Arabidopsis thaliana ARGAH1 (Arginase 1, mitochondrial)

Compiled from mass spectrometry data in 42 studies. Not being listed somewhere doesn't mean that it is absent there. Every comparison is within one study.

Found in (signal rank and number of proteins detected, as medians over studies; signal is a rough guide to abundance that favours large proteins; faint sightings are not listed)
- cell suspension culture: rank 910 of 4800 (1 study)
- cultured cells: rank 1000 of 3500 (3 studies, 960 to 2700)
- seed: rank 1600 of 7800 (1 study)
- leaf epidermis: rank 1200 of 3700 (1 study)
- leaf epidermis (Arabidopsis thaliana with Fusarium graminearum): rank 1300 of 3600 (1 study)
- leaf: rank 1400 of 3200 (5 studies, 660 to 2100)
- seedling (Arabidopsis thaliana with Actinacidiphila cocklensis): rank 1400 of 2400 (1 study)
- rosette: rank 1800 of 3800 (3 studies, 1300 to 3300)
- seedling (Arabidopsis thaliana with Actinacidiphila bryophytorum): rank 1500 of 2400 (1 study)
- seedling: rank 2100 of 4700 (10 studies, middle half 1700 to 2500)
- root: rank 2700 of 6600 (5 studies, 98 to 3700)
- whole plant: rank 2300 of 4600 (5 studies, 1400 to 3300)
- shoot: rank 2500 of 5200 (4 studies, 1600 to 3100)
- mature pollen: rank 2600 of 3700 (1 study)

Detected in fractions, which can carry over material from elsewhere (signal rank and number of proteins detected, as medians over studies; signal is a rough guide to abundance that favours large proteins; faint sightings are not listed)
- cell suspension culture, soluble fraction: rank 1200 of 6000 (1 study)
- hypocotyl, cytosol: rank 870 of 2900 (1 study)
- seed, polysomes: rank 1300 of 5300 (1 study)
- seed, monosomes: rank 1800 of 6300 (1 study)

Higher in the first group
- Cvi-0 vs Col-0, imbibed seeds, polysomal fraction, in seeds of Arabidopsis thaliana accession Cvi-0 vs seeds of Arabidopsis thaliana accession Col-0: 2.7x (n=3)
- 150 mM NaCl for 2 days vs untreated, in Col-0, in seedlings of Arabidopsis thaliana Col-0: 18x (n=3)
- carbon starvation vs control with carbon, in Arabidopsis thaliana Col-0 plants: 1.5x (n=4)
- nitrogen starvation vs control with nitrogen, in Arabidopsis thaliana Col-0 plants: 1.7x (n=4)
- carbon starvation vs control with carbon, in atg5 knockout, in Arabidopsis thaliana plants: 1.6x (n=4)
- nitrogen starvation vs control with nitrogen, in atg5 knockout, in Arabidopsis thaliana plants: 2.2x (n=4); this study has 4 more such comparisons

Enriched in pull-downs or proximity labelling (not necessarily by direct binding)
- IMTACT affinity-purified vs crude mitochondrial fraction, flower buds, in mitochondria from flower buds of Arabidopsis thaliana expressing the IMTACT construct: 1.9x (n=4)